## Granulocyte-macrophage colony-stimulating factor receptor subunit alpha (Csf2ra) in Mus musculus

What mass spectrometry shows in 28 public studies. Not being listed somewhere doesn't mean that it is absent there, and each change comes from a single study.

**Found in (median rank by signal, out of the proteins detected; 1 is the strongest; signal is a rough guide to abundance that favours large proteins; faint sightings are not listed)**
  spinal cord macrophages: #1900 of 8400 (1 study)
  bone marrow inflammatory monocytes: #2000 of 6700 (1 study)
  femur: #2000 of 6200 (1 study)
  pelvis: #2100 of 6100 (1 study)
  blood myeloid cells: #2100 of 6000 (1 study)
  forearm bone: #2200 of 6400 (1 study)
  bone marrow-derived macrophages: #2300 of 6100 (7 studies, 2100 to 4200)
  bone marrow neutrophils: #1900 of 4100 (2 studies, 1700 to 2100)
  microglia: #2800 of 8500 (2 studies, 1500 to 4100)
  calvaria: #2300 of 4600 (1 study)
  J774A.1 cells: #3000 of 5900 (1 study)
  peritoneal macrophages: #3200 of 6800 (1 study)
  RAW264.7 cells: #3100 of 6200 (1 study)
  gonadal white adipocytes: #4000 of 7600 (1 study)
  cultured microglia: #4000 of 7000 (1 study)
  AML cells: #3700 of 5600 (1 study)
  IMG microglial cells: #4400 of 7700 (2 studies, 4000 to 4800)
  visceral adipose tissue: #5500 of 8700 (1 study)

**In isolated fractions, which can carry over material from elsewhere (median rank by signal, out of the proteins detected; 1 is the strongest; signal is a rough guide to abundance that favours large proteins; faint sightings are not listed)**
  bone marrow, membranes: #1300 of 8500 (1 study)

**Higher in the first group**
  Compound 27 Elovl1 inhibitor (5 days) vs vehicle [cytoplasmic fraction of bone marrow cells from INR leukemic mice co-cultured with bone marrow endothelial cells]: 1.7× (n=3)
  Mycobacterium tuberculosis infection (MOI 5, 24 h) vs uninfected [J774.2 mouse macrophage cells]: 3.6× (n=3)
  bleomycin-induced fibrosis at day 28 vs healthy day 0 [lung tissue of mice]: 3× (n=4)
  DMXAA (4 h) vs DMSO [serum-free conditioned medium of mouse RAW264.7 macrophage cells]: 2.5× (n=3)
  Pkp2 conditional knockout vs control [right ventricle of mice]: 1.4× (n=5)

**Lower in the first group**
  Spg11 knockout vs wild type, both after LPS priming and intracellular LPS [20,000×g organelle pellet of bone marrow-derived macrophages from mice]: 1.8× (n=4)

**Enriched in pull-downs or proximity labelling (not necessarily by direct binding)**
  hydroxylamine-treated vs no-hydroxylamine control, untreated cells [acyl-biotin exchange pull-downs from immortalized mouse bone marrow-derived macrophages]: quantified only in untreated HA+ (n=3)
  hydroxylamine-treated vs no-hydroxylamine control, LPS-stimulated cells [acyl-biotin exchange pull-downs from immortalized mouse bone marrow-derived macrophages]: quantified only in LPS HA+ (n=3)